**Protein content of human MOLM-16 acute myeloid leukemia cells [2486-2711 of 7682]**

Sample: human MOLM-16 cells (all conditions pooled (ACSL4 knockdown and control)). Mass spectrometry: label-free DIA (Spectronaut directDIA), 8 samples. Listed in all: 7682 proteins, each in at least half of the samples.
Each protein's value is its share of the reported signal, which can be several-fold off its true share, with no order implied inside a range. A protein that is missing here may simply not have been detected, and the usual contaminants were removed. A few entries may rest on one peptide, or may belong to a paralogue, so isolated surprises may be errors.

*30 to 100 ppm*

| symbol | protein id | protein |
| --- | --- | --- |
| ABCD3 | P28288 | ATP-binding cassette sub-family D member 3 |
| ABRAXAS2 | Q15018 | BRISC complex subunit Abraxas 2 |
| ACP2 | P11117 | Lysosomal acid phosphatase |
| ACSL4 | O60488 | Long-chain-fatty-acid--CoA ligase 4 |
| ADNP | Q9H2P0 | Activity-dependent neuroprotector homeobox protein |
| AGFG1 | P52594 | Arf-GAP domain and FG repeat-containing protein 1 |
| AK3 | Q9UIJ7 | GTP:AMP phosphotransferase AK3, mitochondrial |
| AK6 | Q9Y3D8 | Adenylate kinase isoenzyme 6 |
| ALDH1B1 | P30837 | Aldehyde dehydrogenase X, mitochondrial |
| ALDH4A1 | P30038 | Delta-1-pyrroline-5-carboxylate dehydrogenase, mitochondrial |
| ANKRD28 | O15084 | Serine/threonine-protein phosphatase 6 regulatory ankyrin repeat subunit A |
| AP3M1 | Q9Y2T2 | AP-3 complex subunit mu-1 |
| ARHGEF18 | Q6ZSZ5 | Rho guanine nucleotide exchange factor 18 |
| ARMCX3 | Q9UH62 | Armadillo repeat-containing X-linked protein 3 |
| ARPP19 | P56211 | cAMP-regulated phosphoprotein 19 |
| ATP2B4 | P23634 | Plasma membrane calcium-transporting ATPase 4 |
| ATP6AP2 | O75787 | Renin receptor |
| BABAM2 | Q9NXR7 | BRISC and BRCA1-A complex member 2 |
| BCL7B | Q9BQE9 | B-cell CLL/lymphoma 7 protein family member B |
| BNIP1 | Q12981 | Vesicle transport protein SEC20 |
| BUD23 | O43709 | 18S rRNA (guanine-N(7))-methyltransferase |
| C11orf54 | Q9H0W9 | Ester hydrolase C11orf54 |
| CA8 | P35219 | Carbonic anhydrase-related protein |
| CALM1/CALM2/CALM3 | P0DP23 | Calmodulin-1 |
| CAPNS1 | P04632 | Calpain small subunit 1 |
| CCDC47 | Q96A33 | PAT complex subunit CCDC47 |
| CD36 | P16671 | Platelet glycoprotein 4 |
| CD55 | P08174 | Complement decay-accelerating factor |
| CDC123 | O75794 | Translation initiation factor eIF2 assembly protein |
| CDC23 | Q9UJX2 | Cell division cycle protein 23 homolog |
| CDC27 | P30260 | Cell division cycle protein 27 homolog |
| CHAMP1 | Q96JM3 | Chromosome alignment-maintaining phosphoprotein 1 |
| CHRAC1 | Q9NRG0 | Chromatin accessibility complex protein 1 |
| CHTOP | Q9Y3Y2 | Chromatin target of PRMT1 protein |
| CNIH4 | Q9P003 | Protein cornichon homolog 4 |
| COG5 | Q9UP83 | Conserved oligomeric Golgi complex subunit 5 |
| CPQ | Q9Y646 | Carboxypeptidase Q |
| CPT2 | P23786 | Carnitine O-palmitoyltransferase 2, mitochondrial |
| CSNK1A1 | P48729 | Casein kinase I isoform alpha |
| CST7 | O76096 | Cystatin-F |
| CSTF1 | Q05048 | Cleavage stimulation factor subunit 1 |
| CUX2 | O14529 | Homeobox protein cut-like 2 |
| DBR1 | Q9UK59 | Lariat debranching enzyme |
| DDX20 | Q9UHI6 | Probable ATP-dependent RNA helicase DDX20 |
| DDX41 | Q9UJV9 | Probable ATP-dependent RNA helicase DDX41 |
| DHCR7 | Q9UBM7 | 7-dehydrocholesterol reductase |
| DLG1 | Q12959 | Disks large homolog 1 |
| DMAP1 | Q9NPF5 | DNA methyltransferase 1-associated protein 1 |
| DNAAF5 | Q86Y56 | Dynein axonemal assembly factor 5 |
| DNAJC10 | Q8IXB1 | DnaJ homolog subfamily C member 10 |
| DNAJC13 | O75165 | DnaJ homolog subfamily C member 13 |
| DOCK2 | Q92608 | Dedicator of cytokinesis protein 2 |
| DOK3 | Q7L591 | Docking protein 3 |
| DPH5 | Q9H2P9 | Diphthine methyl ester synthase |
| DPY19L3 | Q6ZPD9 | Protein C-mannosyl-transferase DPY19L3 |
| DST | Q03001 | Dystonin |
| ECD | O95905 | Protein ecdysoneless homolog |
| ECI1 | P42126 | Enoyl-CoA delta isomerase 1, mitochondrial |
| ECSIT | Q9BQ95 | Evolutionarily conserved signaling intermediate in Toll pathway, mitochondrial |
| EDEM3 | Q9BZQ6 | ER degradation-enhancing alpha-mannosidase-like protein 3 |
| EEFSEC | P57772 | Selenocysteine-specific elongation factor |
| EI24 | O14681 | Etoposide-induced protein 2.4 homolog |
| ELOF1 | P60002 | Transcription elongation factor 1 homolog |
| ERH | P84090 | Enhancer of rudimentary homolog |
| FAF2 | Q96CS3 | FAS-associated factor 2 |
| FAHD2A | Q96GK7 | Oxaloacetate tautomerase FAHD2A, mitochondrial |
| FANCI | Q9NVI1 | Fanconi anemia group I protein |
| FMC1 | Q96HJ9 | Protein FMC1 homolog |
| FN3K | Q9H479 | Fructosamine-3-kinase |
| FNBP1 | Q96RU3 | Formin-binding protein 1 |
| FRG1 | Q14331 | Protein FRG1 |
| FTO | Q9C0B1 | Alpha-ketoglutarate-dependent dioxygenase FTO |
| GABPA | Q06546 | GA-binding protein alpha chain |
| GBF1 | Q92538 | Golgi-specific brefeldin A-resistance guanine nucleotide exchange factor 1 |
| GCDH | Q92947 | Glutaryl-CoA dehydrogenase, mitochondrial |
| GEMIN4 | P57678 | Gem-associated protein 4 |
| GIT1 | Q9Y2X7 | ARF GTPase-activating protein GIT1 |
| GTF2E2 | P29084 | Transcription initiation factor IIE subunit beta |
| GTPBP1 | O00178 | GTP-binding protein 1 |
| HMGN4 | O00479 | High mobility group nucleosome-binding domain-containing protein 4 |
| HMOX1 | P09601 | Heme oxygenase 1 |
| IFT25 | Q9Y547 | Intraflagellar transport protein 25 homolog |
| KIN | O60870 | DNA/RNA-binding protein KIN17 |
| LAGE3 | Q14657 | EKC/KEOPS complex subunit LAGE3 |
| LAMTOR3 | Q9UHA4 | Ragulator complex protein LAMTOR3 |
| LCLAT1 | Q6UWP7 | Lysocardiolipin acyltransferase 1 |
| LIMA1 | Q9UHB6 | LIM domain and actin-binding protein 1 |
| LRBA | P50851 | Lipopolysaccharide-responsive and beige-like anchor protein |
| LSM14B | Q9BX40 | Protein LSM14 homolog B |
| LSM3 | P62310 | U6 snRNA-associated Sm-like protein LSm3 |
| LSM7 | Q9UK45 | U6 snRNA-associated Sm-like protein LSm7 |
| LYZ | P61626 | Lysozyme C |
| MAGT1 | Q9H0U3 | Dolichyl-diphosphooligosaccharide--protein glycosyltransferase subunit MAGT1 |
| MARK2 | Q7KZI7 | Serine/threonine-protein kinase MARK2 |
| MCAT | Q8IVS2 | Malonyl-CoA-acyl carrier protein transacylase, mitochondrial |
| MED14 | O60244 | Mediator of RNA polymerase II transcription subunit 14 |
| METTL13 | Q8N6R0 | eEF1A lysine and N-terminal methyltransferase |
| METTL16 | Q86W50 | RNA N(6)-adenosine-methyltransferase METTL16 |
| MFN2 | O95140 | Mitofusin-2 |
| MLH1 | P40692 | DNA mismatch repair protein Mlh1 |
| MORC2 | Q9Y6X9 | ATPase MORC2 |
| MORF4L2 | Q15014 | Mortality factor 4-like protein 2 |
| MRGBP | Q9NV56 | MRG/MORF4L-binding protein |
| MRPL20 | Q9BYC9 | Large ribosomal subunit protein bL20m |
| MRPL40 | Q9NQ50 | Large ribosomal subunit protein mL40 |
| MRPL53 | Q96EL3 | Large ribosomal subunit protein mL53 |
| MRPL9 | Q9BYD2 | Large ribosomal subunit protein bL9m |
| MRPS11 | P82912 | Small ribosomal subunit protein uS11m |
| MTG1 | Q9BT17 | Mitochondrial ribosome-associated GTPase 1 |
| MTIF2 | P46199 | Translation initiation factor IF-2, mitochondrial |
| MTOR | P42345 | Serine/threonine-protein kinase mTOR |
| MVB12A | Q96EY5 | Multivesicular body subunit 12A |
| NBAS | A2RRP1 | NBAS subunit of NRZ tethering complex |
| NEO1 | Q92859 | Neogenin |
| NFKB2 | Q00653 | Nuclear factor NF-kappa-B p100 subunit |
| NGDN | Q8NEJ9 | Neuroguidin |
| NIF3L1 | Q9GZT8 | NIF3-like protein 1 |
| NIPBL | Q6KC79 | Nipped-B-like protein |
| NOL11 | Q9H8H0 | Nucleolar protein 11 |
| NOL9 | Q5SY16 | Polynucleotide 5'-hydroxyl-kinase NOL9 |
| NUDT16 | Q96DE0 | U8 snoRNA-decapping enzyme |
| NUDT4 | Q9NZJ9 | Diphosphoinositol polyphosphate phosphohydrolase 2 |
| NUTF2 | P61970 | Nuclear transport factor 2 |
| NVL | O15381 | Nuclear valosin-containing protein-like |
| OSBPL9 | Q96SU4 | Oxysterol-binding protein-related protein 9 |
| PARVB | Q9HBI1 | Beta-parvin |
| PBK | Q96KB5 | Lymphokine-activated killer T-cell-originated protein kinase |
| PCID2 | Q5JVF3 | PCI domain-containing protein 2 |
| PCYOX1 | Q9UHG3 | Prenylcysteine oxidase 1 |
| PDPR | Q8NCN5 | Pyruvate dehydrogenase phosphatase regulatory subunit, mitochondrial |
| PDS5A | Q29RF7 | Sister chromatid cohesion protein PDS5 homolog A |
| PDXDC1 | Q6P996 | Pyridoxal-dependent decarboxylase domain-containing protein 1 |
| PDZD8 | Q8NEN9 | PDZ domain-containing protein 8 |
| PFN2 | P35080 | Profilin-2 |
| PGM3 | O95394 | Phosphoacetylglucosamine mutase |
| PITRM1 | Q5JRX3 | Presequence protease, mitochondrial |
| PLP2 | Q04941 | Proteolipid protein 2 |
| POLA2 | Q14181 | DNA polymerase alpha subunit B |
| POLD2 | P49005 | DNA polymerase delta subunit 2 |
| POLD3 | Q15054 | DNA polymerase delta subunit 3 |
| POLR2H | P52434 | DNA-directed RNA polymerases I, II, and III subunit RPABC3 |
| POLR3E | Q9NVU0 | DNA-directed RNA polymerase III subunit RPC5 |
| PPIL1 | Q9Y3C6 | Peptidyl-prolyl cis-trans isomerase-like 1 |
| PPM1F | P49593 | Protein phosphatase 1F |
| PPP1R14B | Q96C90 | Protein phosphatase 1 regulatory subunit 14B |
| PPP6C | O00743 | Serine/threonine-protein phosphatase 6 catalytic subunit |
| PRIM2 | P49643 | DNA primase large subunit |
| PRKAR1B | P31321 | cAMP-dependent protein kinase type I-beta regulatory subunit |
| PRKD2 | Q9BZL6 | Serine/threonine-protein kinase D2 |
| PSTPIP2 | Q9H939 | Proline-serine-threonine phosphatase-interacting protein 2 |
| PTBP2 | Q9UKA9 | Polypyrimidine tract-binding protein 2 |
| QKI | Q96PU8 | KH domain-containing RNA-binding protein QKI |
| RAB22A | Q9UL26 | Ras-related protein Rab-22A |
| RAB3GAP1 | Q15042 | Rab3 GTPase-activating protein catalytic subunit |
| RAB4A | P20338 | Ras-related protein Rab-4A |
| RAB9A | P51151 | Ras-related protein Rab-9A |
| RBBP6 | Q7Z6E9 | E3 ubiquitin-protein ligase RBBP6 |
| RBM12B | Q8IXT5 | RNA-binding protein 12B |
| RBM3 | P98179 | RNA-binding protein 3 |
| RBX1 | P62877 | E3 ubiquitin-protein ligase RBX1 |
| REFSEQ:XP_001252647 | REFSEQ:XP_001252647 | taurus) similar to endopin 2B |
| RIOX2 | Q8IUF8 | Ribosomal oxygenase 2 |
| RMDN1 | Q96DB5 | Regulator of microtubule dynamics protein 1 |
| ROBO1 | Q9Y6N7 | Roundabout homolog 1 |
| RPP38 | P78345 | Ribonuclease P protein subunit p38 |
| RRAS | P10301 | Ras-related protein R-Ras |
| SAMHD1 | Q9Y3Z3 | Deoxynucleoside triphosphate triphosphohydrolase SAMHD1 |
| SCAF8 | Q9UPN6 | SR-related and CTD-associated factor 8 |
| SEC24A | O95486 | Protein transport protein Sec24A |
| SEL1L | Q9UBV2 | Protein sel-1 homolog 1 |
| SELENBP1 | Q13228 | Methanethiol oxidase |
| SF3A2 | Q15428 | Splicing factor 3A subunit 2 |
| SIRT2 | Q8IXJ6 | NAD-dependent protein deacetylase sirtuin-2 |
| SKP1 | P63208 | S-phase kinase-associated protein 1 |
| SLC25A10 | Q9UBX3 | Mitochondrial dicarboxylate carrier |
| SLC25A4 | P12235 | ADP/ATP translocase 1 |
| SMAP1 | Q8IYB5 | Stromal membrane-associated protein 1 |
| SMARCD3 | Q6STE5 | SWI/SNF-related matrix-associated actin-dependent regulator of chromatin subfamily D member 3 |
| SMC6 | Q96SB8 | Structural maintenance of chromosomes protein 6 |
| SNAP29 | O95721 | Synaptosomal-associated protein 29 |
| SNF8 | Q96H20 | Vacuolar-sorting protein SNF8 |
| SNRNP27 | Q8WVK2 | U4/U6.U5 small nuclear ribonucleoprotein 27 kDa protein |
| SNX27 | Q96L92 | Sorting nexin-27 |
| SNX5 | Q9Y5X3 | Sorting nexin-5 |
| SP140L | Q9H930 | Nuclear body protein SP140-like protein |
| SPART | Q8N0X7 | Spartin |
| SPAST | Q9UBP0 | Spastin |
| SPOUT1 | Q5T280 | 28S rRNA (uridine-N(3))-methyltransferase |
| SUMO1 | P63165 | Small ubiquitin-related modifier 1 |
| SYMPK | Q92797 | Symplekin |
| TACC1 | O75410 | Transforming acidic coiled-coil-containing protein 1 |
| TBPL1 | P62380 | TATA box-binding protein-like 1 |
| TFB2M | Q9H5Q4 | Dimethyladenosine transferase 2, mitochondrial |
| THOC1 | Q96FV9 | THO complex subunit 1 |
| TMCO1 | Q9UM00 | Calcium load-activated calcium channel |
| TMED1 | Q13445 | Transmembrane emp24 domain-containing protein 1 |
| TMED4 | Q7Z7H5 | Transmembrane emp24 domain-containing protein 4 |
| TMEM126A | Q9H061 | Transmembrane protein 126A |
| TMEM165 | Q9HC07 | Putative divalent cation/proton antiporter TMEM165 |
| TMEM230 | Q96A57 | Transmembrane protein 230 |
| TMEM97 | Q5BJF2 | Sigma intracellular receptor 2 |
| TNKS1BP1 | Q9C0C2 | 182 kDa tankyrase-1-binding protein |
| TRAF5 | O00463 | TNF receptor-associated factor 5 |
| TRAPPC3 | O43617 | Trafficking protein particle complex subunit 3 |
| TUBGCP3 | Q96CW5 | Gamma-tubulin complex component 3 |
| UAP1L1 | Q3KQV9 | UDP-N-acetylhexosamine pyrophosphorylase-like protein 1 |
| UBE2A | P49459 | Ubiquitin-conjugating enzyme E2 A |
| UFL1 | O94874 | E3 UFM1-protein ligase 1 |
| USP48 | Q86UV5 | Ubiquitin carboxyl-terminal hydrolase 48 |
| VIRMA | Q69YN4 | Protein virilizer homolog |
| VPS4A | Q9UN37 | Vacuolar protein sorting-associated protein 4A |
| VPS51 | Q9UID3 | Vacuolar protein sorting-associated protein 51 homolog |
| VPS52 | Q8N1B4 | Vacuolar protein sorting-associated protein 52 homolog |
| VRK3 | Q8IV63 | Serine/threonine-protein kinase VRK3 |
| WAS | P42768 | Actin nucleation-promoting factor WAS |
| WDR70 | Q9NW82 | WD repeat-containing protein 70 |
| WIPI2 | Q9Y4P8 | WD repeat domain phosphoinositide-interacting protein 2 |
| YLPM1 | P49750 | YLP motif-containing protein 1 |
| ZCCHC3 | Q9NUD5 | Zinc finger CCHC domain-containing protein 3 |
| ZFP91 | Q96JP5 | E3 ubiquitin-protein ligase ZFP91 |
| ZMYM3 | Q14202 | Zinc finger MYM-type protein 3 |
| ZNF512 | Q96ME7 | Zinc finger protein 512 |
| ZNF598 | Q86UK7 | E3 ubiquitin-protein ligase ZNF598 |
| ZNF622 | Q969S3 | Cytoplasmic 60S subunit biogenesis factor ZNF622 |
| ZNF706 | Q9Y5V0 | Zinc finger protein 706 |
| ZPR1 | O75312 | Zinc finger protein ZPR1 |